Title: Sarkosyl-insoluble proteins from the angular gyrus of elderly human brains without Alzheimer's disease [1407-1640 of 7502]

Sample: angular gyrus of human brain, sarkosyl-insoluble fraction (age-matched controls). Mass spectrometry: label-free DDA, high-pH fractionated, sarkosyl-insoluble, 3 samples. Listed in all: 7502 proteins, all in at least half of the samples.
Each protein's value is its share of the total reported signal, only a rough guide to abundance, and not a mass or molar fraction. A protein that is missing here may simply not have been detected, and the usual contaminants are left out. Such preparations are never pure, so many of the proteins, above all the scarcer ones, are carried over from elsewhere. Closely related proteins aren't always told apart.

Aspartate--tRNA ligase, mitochondrial (DARS2) [Q6PI48]: 0.019%, usual location: mitochondrion; DnaJ homolog subfamily B member 4 (DNAJB4) [Q9UDY4]: 0.019%, usual location: cytoplasm and cell membrane; Splicing factor 3B subunit 1 (SF3B1) [O75533]: 0.019%, usual location: nucleus; Lysosomal alpha-glucosidase (GAA) [P10253]: 0.019%, usual location: lysosome; Polyadenylate-binding protein 2 (PABPN1) [Q86U42]: 0.019%, usual location: nucleus and cytoplasm; Rho GTPase-activating protein 26 (ARHGAP26) [Q9UNA1]: 0.019%, usual location: endosome membrane and cytoplasm; Membrane-associated phosphatidylinositol transfer protein 2 (PITPNM2) [Q9BZ72]: 0.019%, usual location: endomembrane system; Protein lin-7 homolog A (LIN7A) [O14910]: 0.019%, usual location: cell membrane and basolateral cell membrane; Eukaryotic translation initiation factor 4 gamma 2 (EIF4G2) [P78344]: 0.019%; Superoxide dismutase [Cu-Zn] (SOD1) [P00441]: 0.019%, usual location: cytoplasm and nucleus; Signal-induced proliferation-associated 1-like protein 2 (SIPA1L2) [Q9P2F8]: 0.019%; E3 UFM1-protein ligase 1 (UFL1) [O94874]: 0.019%, usual location: endoplasmic reticulum and cytoplasm; Acetyl-CoA acetyltransferase, cytosolic (ACAT2) [Q9BWD1]: 0.019%, usual location: cytoplasm and cytosol; Alpha-methylacyl-CoA racemase (AMACR) [Q9UHK6]: 0.019%, usual location: peroxisome and mitochondrion; 14-3-3 protein gamma (YWHAG) [P61981]: 0.019%, usual location: cytoplasm and cytosol; Mitochondrial import inner membrane translocase subunit TIM44 (TIMM44) [O43615]: 0.019%, usual location: mitochondrion; Large ribosomal subunit protein uL15m (MRPL15) [Q9P015]: 0.019%, usual location: mitochondrion; CUB and sushi domain-containing protein 2 (CSMD2) [Q7Z408]: 0.019%, usual location: cell membrane; N-acylneuraminate cytidylyltransferase (CMAS) [Q8NFW8]: 0.019%, usual location: nucleus; Pre-mRNA-processing factor 19 (PRPF19) [Q9UMS4]: 0.019%, usual location: nucleus and nucleoplasm; Crk-like protein (CRKL) [P46109]: 0.019%; NSFL1 cofactor p47 (NSFL1C) [Q9UNZ2]: 0.019%, usual location: nucleus and Golgi; Gamma-aminobutyric acid receptor subunit gamma-2 (GABRG2) [P18507]: 0.019%, usual location: postsynaptic cell membrane and cell membrane; Beta-soluble NSF attachment protein (NAPB) [Q9H115]: 0.019%, usual location: membrane.
Patatin-like phospholipase domain-containing protein 6 (PNPLA6) [Q8IY17]: 0.019%, usual location: endoplasmic reticulum; Myosin light chain kinase, smooth muscle (MYLK) [Q15746]: 0.019%, usual location: cytoplasm and cell projection; Prostaglandin E synthase 2 (PTGES2) [Q9H7Z7]: 0.019%, usual location: Golgi and cytoplasm; Transmembrane protein 11, mitochondrial (TMEM11) [P17152]: 0.019%, usual location: mitochondrion; Glycerol kinase (GK) [P32189]: 0.019%, usual location: mitochondrion and nucleus; Alanine--tRNA ligase, mitochondrial (AARS2) [Q5JTZ9]: 0.019%, usual location: mitochondrion; Serine protease HTRA2, mitochondrial (HTRA2) [O43464]: 0.019%, usual location: mitochondrion and endoplasmic reticulum; 2-hydroxyacyl-CoA lyase 1 (HACL1) [Q9UJ83]: 0.019%, usual location: peroxisome; Protein disulfide-isomerase A4 (PDIA4) [P13667]: 0.019%, usual location: endoplasmic reticulum and melanosome; DmX-like protein 1 (DMXL1) [Q9Y485]: 0.019%; Dual specificity mitogen-activated protein kinase kinase 7 (MAP2K7) [O14733]: 0.019%, usual location: nucleus and cytoplasm; Pleckstrin homology domain-containing family A member 2 (PLEKHA2) [Q9HB19]: 0.019%, usual location: cytoplasm and cell membrane; Myeloperoxidase (MPO) [P05164]: 0.019%, usual location: lysosome; Peroxiredoxin-4 (PRDX4) [Q13162]: 0.019%, usual location: cytoplasm and endoplasmic reticulum; Very-long-chain enoyl-CoA reductase (TECR) [Q9NZ01]: 0.019%, usual location: endoplasmic reticulum; Small ribosomal subunit protein uS13 (RPS18) [P62269]: 0.019%, usual location: cytoplasm; Gamma-aminobutyric acid receptor subunit alpha-4 (GABRA4) [P48169]: 0.019%, usual location: cell membrane and postsynaptic cell membrane; Tyrosine-protein kinase ABL2 (ABL2) [P42684]: 0.019%, usual location: cytoplasm and cytoskeleton; Unconventional myosin-IXa (MYO9A) [B2RTY4]: 0.019%, usual location: membrane and cytoplasm; Lipoma-preferred partner (LPP) [Q93052]: 0.019%, usual location: nucleus and cytoplasm; Rho GTPase-activating protein 5 (ARHGAP5) [Q13017]: 0.019%, usual location: cytoplasm and cell membrane; Junctional cadherin 5-associated protein (JCAD) [Q9P266]: 0.019%, usual location: cell junction and adherens junction; 5'-3' exonuclease PLD3 (PLD3) [Q8IV08]: 0.019%, usual location: endoplasmic reticulum and lysosome; Sorting nexin-1 (SNX1) [Q13596]: 0.019%, usual location: endosome membrane and Golgi.
Early endosome antigen 1 (EEA1) [Q15075]: 0.019%, usual location: cytoplasm and early endosome membrane; RNA-binding protein FXR2 (FXR2) [P51116]: 0.019%, usual location: cytoplasm and cytoplasmic ribonucleoprotein granule; Glucosidase 2 subunit beta (PRKCSH) [P14314]: 0.019%, usual location: endoplasmic reticulum; Pleckstrin homology-like domain family B member 1 (PHLDB1) [Q86UU1]: 0.019%; Solute carrier family 2, facilitated glucose transporter member 3 (SLC2A3) [P11169]: 0.019%, usual location: cell membrane and perikaryon; Protein pelota homolog (PELO) [Q9BRX2]: 0.019%, usual location: cytoplasm; Volume-regulated anion channel subunit LRRC8A (LRRC8A) [Q8IWT6]: 0.019%, usual location: cell membrane and lysosome; Spectrin alpha chain, erythrocytic 1 (SPTA1) [P02549]: 0.019%, usual location: cytoplasm and cytoskeleton; Vacuolar protein sorting-associated protein 33B (VPS33B) [Q9H267]: 0.019%, usual location: late endosome membrane and lysosome; Regulatory-associated protein of mTOR (RPTOR) [Q8N122]: 0.019%, usual location: lysosome and cytoplasm; Kinesin-like protein KIF14 (KIF14) [Q15058]: 0.019%, usual location: nucleus and cytoplasm; Tumor suppressor candidate 2 (TUSC2) [O75896]: 0.019%; Proteasome subunit beta type-4 (PSMB4) [P28070]: 0.019%, usual location: cytoplasm and nucleus; CUB and sushi domain-containing protein 1 (CSMD1) [Q96PZ7]: 0.019%, usual location: membrane; Dual specificity mitogen-activated protein kinase kinase 1 (MAP2K1) [Q02750]: 0.019%, usual location: cytoplasm and cytoskeleton; Small ribosomal subunit protein uS2 (RPSA) [P08865]: 0.019%, usual location: cell membrane and cytoplasm; Threonine--tRNA ligase 1, cytoplasmic (TARS1) [P26639]: 0.019%, usual location: cytoplasm; V-type proton ATPase subunit E 1 (ATP6V1E1) [P36543]: 0.019%, usual location: apical cell membrane and cytoplasmic vesicle; Lysosome membrane protein 2 (SCARB2) [Q14108]: 0.019%, usual location: lysosome; Calsyntenin-1 (CLSTN1) [O94985]: 0.019%, usual location: postsynaptic cell membrane and endoplasmic reticulum; Phosphatidylinositol-3-phosphate phosphatase MTMR7 (MTMR7) [Q9Y216]: 0.018%, usual location: cytoplasm and endomembrane system; Disks large homolog 1 (DLG1) [Q12959]: 0.018%, usual location: cell membrane and basolateral cell membrane; Asparagine--tRNA ligase, cytoplasmic (NARS1) [O43776]: 0.018%, usual location: cytoplasm; Phytanoyl-CoA hydroxylase-interacting protein-like (PHYHIPL) [Q96FC7]: 0.018%.
Thy-1 membrane glycoprotein (THY1) [P04216]: 0.018%, usual location: cell membrane; Cadherin EGF LAG seven-pass G-type receptor 2 (CELSR2) [Q9HCU4]: 0.018%, usual location: cell membrane; Stalled ribosome sensor GCN1 (GCN1) [Q92616]: 0.018%, usual location: cytoplasm; LIM and SH3 domain protein 1 (LASP1) [Q14847]: 0.018%, usual location: cytoplasm and cell cortex; Small ribosomal subunit protein eS1 (RPS3A) [P61247]: 0.018%, usual location: cytoplasm and nucleus; Bcl-2-associated transcription factor 1 (BCLAF1) [Q9NYF8]: 0.018%, usual location: cytoplasm and nucleus; NADPH:adrenodoxin oxidoreductase, mitochondrial (FDXR) [P22570]: 0.018%, usual location: mitochondrion; Voltage-dependent R-type calcium channel subunit alpha-1E (CACNA1E) [Q15878]: 0.018%, usual location: membrane; Integrin alpha-1 (ITGA1) [P56199]: 0.018%, usual location: membrane; Zinc finger protein 638 (ZNF638) [Q14966]: 0.018%, usual location: nucleus; Protein EFR3 homolog B (EFR3B) [Q9Y2G0]: 0.018%, usual location: cell membrane and cytoplasm; Na(+)/H(+) exchange regulatory cofactor NHE-RF2 (NHERF2) [Q15599]: 0.018%, usual location: endomembrane system and nucleus; Isochorismatase domain-containing protein 2 (ISOC2) [Q96AB3]: 0.018%, usual location: cytoplasm and nucleus; Nucleolar protein 56 (NOP56) [O00567]: 0.018%, usual location: nucleus and nucleolus; Hemoglobin subunit delta (HBD) [P02042]: 0.018%; PDZ and LIM domain protein 7 (PDLIM7) [Q9NR12]: 0.018%, usual location: cytoplasm and cytoskeleton; Ankyrin repeat domain-containing protein 46 (ANKRD46) [Q86W74]: 0.018%, usual location: membrane; Mitogen-activated protein kinase kinase kinase kinase 4 (MAP4K4) [O95819]: 0.018%, usual location: cytoplasm; Acylglycerol kinase, mitochondrial (AGK) [Q53H12]: 0.018%, usual location: mitochondrion; Leucine-rich repeats and immunoglobulin-like domains protein 1 (LRIG1) [Q96JA1]: 0.018%, usual location: cell membrane; Ribosome quality control complex subunit NEMF (NEMF) [O60524]: 0.018%, usual location: cytoplasm and cytosol; Epidermal growth factor receptor substrate 15-like 1 (EPS15L1) [Q9UBC2]: 0.018%, usual location: cell membrane and nucleus; Disco-interacting protein 2 homolog A (DIP2A) [Q14689]: 0.018%, usual location: cell membrane and mitochondrion; SH3 domain-containing kinase-binding protein 1 (SH3KBP1) [Q96B97]: 0.018%, usual location: cytoplasm and cytoskeleton.
Death-associated protein kinase 1 (DAPK1) [P53355]: 0.018%, usual location: cytoplasm and cytoskeleton; Metabotropic glutamate receptor 2 (GRM2) [Q14416]: 0.018%, usual location: cell membrane and synapse; Diacylglycerol kinase alpha (DGKA) [P23743]: 0.018%, usual location: cytoplasm and cytosol; Nondiscriminating glutamyl-tRNA synthetase EARS2, mitochondrial (EARS2) [Q5JPH6]: 0.018%, usual location: mitochondrion; Probable ATP-dependent RNA helicase DDX5 (DDX5) [P17844]: 0.018%, usual location: nucleus and nucleolus; RAB11-binding protein RELCH (RELCH) [Q9P260]: 0.018%, usual location: recycling endosome and Golgi; Leucine-rich repeat-containing protein 57 (LRRC57) [Q8N9N7]: 0.018%, usual location: membrane; Vacuolar protein sorting-associated protein 18 homolog (VPS18) [Q9P253]: 0.018%, usual location: late endosome membrane and lysosome; Thyroid hormone receptor-associated protein 3 (THRAP3) [Q9Y2W1]: 0.018%, usual location: nucleus and nucleoplasm; Cytospin-B (SPECC1) [Q5M775]: 0.018%, usual location: nucleus and membrane; Syntaxin-7 (STX7) [O15400]: 0.018%, usual location: early endosome membrane; Fibroblast growth factor 12 (FGF12) [P61328]: 0.018%, usual location: nucleus; Large ribosomal subunit protein eL19 (RPL19) [P84098]: 0.018%, usual location: cytoplasm; Mannose-6-phosphate isomerase (MPI) [P34949]: 0.018%, usual location: cytoplasm; Glycogen synthase kinase-3 beta (GSK3B) [P49841]: 0.018%, usual location: cytoplasm and nucleus; EGF-like repeat and discoidin I-like domain-containing protein 3 (EDIL3) [O43854]: 0.018%, usual location: secreted; Synaptotagmin-11 (SYT11) [Q9BT88]: 0.018%, usual location: cytoplasmic vesicle membrane and perikaryon; Sodium-driven chloride bicarbonate exchanger (SLC4A10) [Q6U841]: 0.018%, usual location: basolateral cell membrane and apical cell membrane; Segment polarity protein dishevelled homolog DVL-1 (DVL1) [O14640]: 0.018%, usual location: cell membrane and cytoplasm; Destrin (DSTN) [P60981]: 0.018%; Ribosomal protein S6 kinase alpha-2 (RPS6KA2) [Q15349]: 0.018%, usual location: nucleus and cytoplasm; Sodium/potassium/calcium exchanger 2 (SLC24A2) [Q9UI40]: 0.018%, usual location: cell membrane; Calreticulin (CALR) [P27797]: 0.018%, usual location: endoplasmic reticulum and cytoplasm; Receptor-type tyrosine-protein phosphatase N2 (PTPRN2) [Q92932]: 0.018%, usual location: cytoplasmic vesicle and secretory vesicle membrane.
Ras-related protein Rab-1A (RAB1A) [P62820]: 0.018%, usual location: Golgi and endoplasmic reticulum; Gamma-glutamyl hydrolase (GGH) [Q92820]: 0.018%, usual location: secreted and extracellular space; Protein phosphatase methylesterase 1 (PPME1) [Q9Y570]: 0.018%; BRO1 domain-containing protein BROX (BROX) [Q5VW32]: 0.018%, usual location: nucleus; Gamma-aminobutyric acid receptor subunit beta-3 (GABRB3) [P28472]: 0.018%, usual location: postsynaptic cell membrane and cell membrane; Protein scribble homolog (SCRIB) [Q14160]: 0.018%, usual location: cell membrane and cell junction; KH domain-containing RNA-binding protein QKI (QKI) [Q96PU8]: 0.018%, usual location: nucleus and cytoplasm; Copine-1 (CPNE1) [Q99829]: 0.018%, usual location: nucleus and cytoplasm; Dematin (DMTN) [Q08495]: 0.018%, usual location: cytoplasm and cytosol; Adenylate cyclase type 1 (ADCY1) [Q08828]: 0.018%, usual location: membrane and cell membrane; Ubiquitin carboxyl-terminal hydrolase 48 (USP48) [Q86UV5]: 0.018%, usual location: cytoplasm and nucleus; Peripheral-type benzodiazepine receptor-associated protein 1 (TSPOAP1) [O95153]: 0.018%, usual location: cytoplasm and mitochondrion; Endoplasmic reticulum resident protein 29 (ERP29) [P30040]: 0.018%, usual location: endoplasmic reticulum and melanosome; Signal recognition particle receptor subunit beta (SRPRB) [Q9Y5M8]: 0.018%, usual location: endoplasmic reticulum; Kinase non-catalytic C-lobe domain-containing protein 1 (KNDC1) [Q76NI1]: 0.018%, usual location: cell projection and dendrite; Nucleophosmin (NPM1) [P06748]: 0.018%, usual location: nucleus and nucleolus; Eukaryotic translation initiation factor 5 (EIF5) [P55010]: 0.018%, usual location: cytoplasm; Adhesion G protein-coupled receptor B1 (ADGRB1) [O14514]: 0.018%, usual location: cell membrane and cell projection; 6-phosphogluconate dehydrogenase, decarboxylating (PGD) [P52209]: 0.018%, usual location: cytoplasm; Cysteine-rich protein 2 (CRIP2) [P52943]: 0.018%; SH3 and PX domain-containing protein 2A (SH3PXD2A) [Q5TCZ1]: 0.018%, usual location: cytoplasm and cell projection; 5'-nucleotidase domain-containing protein 3 (NT5DC3) [Q86UY8]: 0.018%; Junction plakoglobin (JUP) [P14923]: 0.018%, usual location: cell junction and adherens junction; Serine/threonine-protein phosphatase 6 regulatory ankyrin repeat subunit A (ANKRD28) [O15084]: 0.018%, usual location: nucleus and nucleoplasm.
Protein SON (SON) [P18583]: 0.018%, usual location: nucleus; D-glutamate cyclase, mitochondrial (DGLUCY) [Q7Z3D6]: 0.018%, usual location: mitochondrion; Ras-related protein Rab-12 (RAB12) [Q6IQ22]: 0.018%, usual location: recycling endosome membrane and lysosome; 2-hydroxyacyl-CoA lyase 2 (ILVBL) [A1L0T0]: 0.018%, usual location: endoplasmic reticulum; 14-3-3 protein theta (YWHAQ) [P27348]: 0.017%, usual location: cytoplasm; Inositol polyphosphate-4-phosphatase type I A (INPP4A) [Q96PE3]: 0.017%, usual location: early endosome membrane and recycling endosome membrane; H(+)/Cl(-) exchange transporter 6 (CLCN6) [P51797]: 0.017%, usual location: late endosome membrane; Alpha-soluble NSF attachment protein (NAPA) [P54920]: 0.017%, usual location: cell membrane; Ubiquitin carboxyl-terminal hydrolase 14 (USP14) [P54578]: 0.017%, usual location: cytoplasm and cell membrane; Raftlin (RFTN1) [Q14699]: 0.017%, usual location: cell membrane and cytoplasm; Mitogen-activated protein kinase 1 (MAPK1) [P28482]: 0.017%, usual location: cytoplasm and cytoskeleton; FSD1-like protein (FSD1L) [Q9BXM9]: 0.017%; Medium-chain acyl-CoA ligase ACSF2, mitochondrial (ACSF2) [Q96CM8]: 0.017%, usual location: mitochondrion; Protein O-GlcNAcase (OGA) [O60502]: 0.017%, usual location: nucleus and cytoplasm; WD repeat-containing protein 82 (WDR82) [Q6UXN9]: 0.017%, usual location: nucleus and chromosome; Phosphoenolpyruvate carboxykinase [GTP], mitochondrial (PCK2) [Q16822]: 0.017%, usual location: mitochondrion; Superkiller complex protein 2 (SKIC2) [Q15477]: 0.017%, usual location: nucleus and cytoplasm; 14-3-3 protein epsilon (YWHAE) [P62258]: 0.017%, usual location: nucleus and cytoplasm; Ubiquitin carboxyl-terminal hydrolase 9X (USP9X) [Q93008]: 0.017%, usual location: cytoplasm and cytosol; Pyruvate dehydrogenase E1 component subunit alpha, testis-specific form, mitochondrial (PDHA2) [P29803]: 0.017%, usual location: mitochondrion; Dual specificity protein phosphatase 3 (DUSP3) [P51452]: 0.017%, usual location: nucleus and cytoplasm; Arf-GAP with GTPase, ANK repeat and PH domain-containing protein 1 (AGAP1) [Q9UPQ3]: 0.017%, usual location: cytoplasm; AP-1 complex subunit gamma-1 (AP1G1) [O43747]: 0.017%, usual location: Golgi and cytoplasmic vesicle; Myeloid leukemia factor 2 (MLF2) [Q15773]: 0.017%, usual location: cytoplasm and nucleus.
Vacuolar protein sorting-associated protein VTA1 homolog (VTA1) [Q9NP79]: 0.017%, usual location: cytoplasm and endosome membrane; ATP-dependent RNA helicase DDX42 (DDX42) [Q86XP3]: 0.017%, usual location: cytoplasm and nucleus; COP9 signalosome complex subunit 2 (COPS2) [P61201]: 0.017%, usual location: cytoplasm and nucleus; Nischarin (NISCH) [Q9Y2I1]: 0.017%, usual location: cell membrane and cytoplasm; Large ribosomal subunit protein uL16 (RPL10) [P27635]: 0.017%, usual location: cytoplasm; Clavesin-2 (CLVS2) [Q5SYC1]: 0.017%, usual location: Golgi and cytoplasmic vesicle; Plakophilin-2 (PKP2) [Q99959]: 0.017%, usual location: nucleus and cell junction; Rab GTPase-binding effector protein 1 (RABEP1) [Q15276]: 0.017%, usual location: cytoplasm and early endosome; Phosphatidylinositol-3,5-bisphosphate 3-phosphatase MTMR6 (MTMR6) [Q9Y217]: 0.017%, usual location: cytoplasm and endoplasmic reticulum; Kinesin-like protein KIF3A (KIF3A) [Q9Y496]: 0.017%, usual location: cytoplasm and cytoskeleton; Transforming protein RhoA (RHOA) [P61586]: 0.017%, usual location: cell membrane and cytoplasm; Transmembrane emp24 domain-containing protein 10 (TMED10) [P49755]: 0.017%, usual location: endoplasmic reticulum and Golgi; Acetoacetyl-CoA synthetase (AACS) [Q86V21]: 0.017%, usual location: cytoplasm and cytosol; (E3-independent) E2 ubiquitin-conjugating enzyme (UBE2O) [Q9C0C9]: 0.017%, usual location: cytoplasm and nucleus; Phospholipid phosphatase 3 (PLPP3) [O14495]: 0.017%, usual location: cell membrane and basolateral cell membrane; Afadin (AFDN) [P55196]: 0.017%, usual location: cell junction and adherens junction; Exocyst complex component 2 (EXOC2) [Q96KP1]: 0.017%, usual location: midbody and midbody ring; Copine-3 (CPNE3) [O75131]: 0.017%, usual location: nucleus and cytoplasm; Fibronectin type III and SPRY domain-containing protein 1 (FSD1) [Q9BTV5]: 0.017%, usual location: cytoplasm and cytoskeleton; G-protein coupled receptor family C group 5 member B (GPRC5B) [Q9NZH0]: 0.017%, usual location: cell membrane and cytoplasmic vesicle membrane; Glutamine--tRNA ligase (QARS1) [P47897]: 0.017%, usual location: cytoplasm and cytosol; Serine/threonine-protein kinase mTOR (MTOR) [P42345]: 0.017%, usual location: lysosome and endoplasmic reticulum; ATPase family AAA domain-containing protein 3A (ATAD3A) [Q9NVI7]: 0.017%, usual location: mitochondrion; DnaJ homolog subfamily A member 3, mitochondrial (DNAJA3) [Q96EY1]: 0.017%, usual location: mitochondrion and cytoplasm.
Inositol monophosphatase 1 (IMPA1) [P29218]: 0.017%, usual location: cytoplasm; G protein-regulated inducer of neurite outgrowth 1 (GPRIN1) [Q7Z2K8]: 0.017%, usual location: cell membrane and cell projection; 14-3-3 protein beta/alpha (YWHAB) [P31946]: 0.017%, usual location: cytoplasm and melanosome; Atypical kinase COQ8A, mitochondrial (COQ8A) [Q8NI60]: 0.017%, usual location: mitochondrion; SLIT-ROBO Rho GTPase-activating protein 2 (SRGAP2) [O75044]: 0.017%, usual location: cell membrane and cell projection; Syntenin-1 (SDCBP) [O00560]: 0.017%, usual location: cell junction and focal adhesion; Tumor protein D52 (TPD52) [P55327]: 0.017%; Phosphatidylinositol 3,4,5-trisphosphate 3-phosphatase and dual-specificity protein phosphatase PTEN (PTEN) [P60484]: 0.017%, usual location: cytoplasm and nucleus; E3 ubiquitin-protein ligase TRIM36 (TRIM36) [Q9NQ86]: 0.017%, usual location: cytoplasm and cytoplasmic vesicle; Ras-related protein Rab-35 (RAB35) [Q15286]: 0.017%, usual location: cell membrane and membrane; Protein NDRG4 (NDRG4) [Q9ULP0]: 0.017%, usual location: cytoplasm and cytosol; A-kinase anchor protein 12 (AKAP12) [Q02952]: 0.017%, usual location: cytoplasm and cell cortex; Transcriptional repressor NF-X1 (NFX1) [Q12986]: 0.017%, usual location: nucleus; NEDD4-like E3 ubiquitin-protein ligase WWP2 (WWP2) [O00308]: 0.017%, usual location: nucleus; Lysophospholipase-like protein 1 (LYPLAL1) [Q5VWZ2]: 0.017%, usual location: cytoplasm and cytosol; Ragulator complex protein LAMTOR1 (LAMTOR1) [Q6IAA8]: 0.017%, usual location: lysosome and late endosome membrane; Actin, cytoplasmic 1 (ACTB) [P60709]: 0.017%, usual location: cytoplasm and cytoskeleton; Rho-associated protein kinase 2 (ROCK2) [O75116]: 0.017%, usual location: cytoplasm and cell membrane; Poly(rC)-binding protein 2 (PCBP2) [Q15366]: 0.017%, usual location: nucleus and cytoplasm; Dual specificity mitogen-activated protein kinase kinase 4 (MAP2K4) [P45985]: 0.017%, usual location: cytoplasm and nucleus; Coenzyme Q-binding protein COQ10 homolog B, mitochondrial (COQ10B) [Q9H8M1]: 0.017%, usual location: mitochondrion; Collagen alpha-1(III) chain (COL3A1) [P02461]: 0.017%, usual location: secreted and extracellular space; Polypyrimidine tract-binding protein 2 (PTBP2) [Q9UKA9]: 0.017%, usual location: nucleus; Muscular LMNA-interacting protein (MLIP) [Q5VWP3]: 0.017%, usual location: nucleus and pml body.
Isocitrate dehydrogenase [NAD] subunit beta, mitochondrial (IDH3B) [O43837]: 0.017%, usual location: mitochondrion; Phosphorylase b kinase regulatory subunit beta (PHKB) [Q93100]: 0.017%, usual location: cell membrane; Myosin phosphatase Rho-interacting protein (MPRIP) [Q6WCQ1]: 0.017%, usual location: cytoplasm and cytoskeleton; Bridge-like lipid transfer protein family member 3B (BLTP3B) [A0JNW5]: 0.017%, usual location: cytoplasm and cytosol; Heterogeneous nuclear ribonucleoprotein A0 (HNRNPA0) [Q13151]: 0.017%, usual location: nucleus; Hydroxyacylglutathione hydrolase, mitochondrial (HAGH) [Q16775]: 0.017%, usual location: mitochondrion and cytoplasm; ProSAAS (PCSK1N) [Q9UHG2]: 0.017%, usual location: secreted and Golgi; Serine/threonine-protein phosphatase PGAM5, mitochondrial (PGAM5) [Q96HS1]: 0.017%, usual location: mitochondrion; Large ribosomal subunit protein uL23 (RPL23A) [P62750]: 0.017%, usual location: cytoplasm and nucleus; Stromal membrane-associated protein 2 (SMAP2) [Q8WU79]: 0.017%, usual location: cytoplasm; Cell cycle exit and neuronal differentiation protein 1 (CEND1) [Q8N111]: 0.017%, usual location: membrane; Zinc finger CCCH domain-containing protein 7B (ZC3H7B) [Q9UGR2]: 0.017%, usual location: nucleus; Carnitine O-palmitoyltransferase 2, mitochondrial (CPT2) [P23786]: 0.017%, usual location: mitochondrion; Methyl-CpG-binding protein 2 (MECP2) [P51608]: 0.017%, usual location: nucleus; NADH-ubiquinone oxidoreductase chain 1 (MT-ND1) [P03886]: 0.017%, usual location: mitochondrion; Synemin (SYNM) [O15061]: 0.017%, usual location: cytoplasm and cytoskeleton; Receptor expression-enhancing protein 1 (REEP1) [Q9H902]: 0.017%, usual location: membrane and mitochondrion; Dynactin subunit 6 (DCTN6) [O00399]: 0.017%, usual location: cytoplasm and cytoskeleton.